nadK2 – NAD kinase 2, Bacillus subtilis

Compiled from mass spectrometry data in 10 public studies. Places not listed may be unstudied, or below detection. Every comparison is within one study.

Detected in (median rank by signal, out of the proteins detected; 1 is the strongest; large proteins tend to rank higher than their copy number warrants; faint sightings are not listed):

• pellicle biofilm | #610 of 2500 (1 study)
• cultured cells | #570 of 1700 (7 studies, 300 to 1100)
• spores and germinating cells | #610 of 1500 (1 study)
• spores | #640 of 1300 (1 study)

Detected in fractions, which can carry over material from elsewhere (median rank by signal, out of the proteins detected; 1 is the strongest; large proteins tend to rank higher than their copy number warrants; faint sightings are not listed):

• cultured cells, soluble fraction | #380 of 1700 (1 study)

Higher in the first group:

• 3% ethanol (60 min) vs untreated [Bacillus subtilis PY79 wild-type cells]: 32-fold (n=3)
• 3% ethanol (60 min) vs untreated, in stressosome deletion strain [Bacillus subtilis PY79 cells with clean deletion of rsbRA-rsbS and all other stressosome components]: 19-fold (n=3)
• 3% ethanol (60 min) vs untreated, in rsbRA/rsbS stop-codon strain [Bacillus subtilis PY79 cells with stop codons in rsbRA and rsbS and deletion of other stressosome components]: 25-fold (n=3)
• stressosome component deletion vs wild type, untreated [Bacillus subtilis PY79 cells with clean deletion of rsbRA-rsbS and all other stressosome components vs Bacillus subtilis PY79 wild-type cells]: 1.8-fold (n=3)
• 60 min at 54 °C vs before heat shock, wild type [Bacillus subtilis cultures grown in LB medium at 37 °C]: 2.3-fold (n=3)
• transition phase vs late exponential phase, wild type [Bacillus subtilis 168 cells grown in LB]: 3.1-fold (n=4)
• transition phase vs late exponential phase, ymcA deletion [Bacillus subtilis 168 cells grown in LB]: 3.5-fold (n=4)
• transition phase vs late exponential phase, (p)ppGpp0 mutant [Bacillus subtilis 168 cells grown in LB]: 2.1-fold (n=4)
• transition phase vs late exponential phase, (p)ppGpp0 ymcA double mutant [Bacillus subtilis 168 cells grown in LB]: 2.4-fold (n=4)

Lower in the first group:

• rosA deletion vs wild type [Bacillus subtilis cells grown in LB to mid-exponential phase]: 2.1-fold (n=3)
• ymcA deletion vs (p)ppGpp0 parent, late exponential phase [Bacillus subtilis 168 cells grown in LB]: 3-fold (n=4)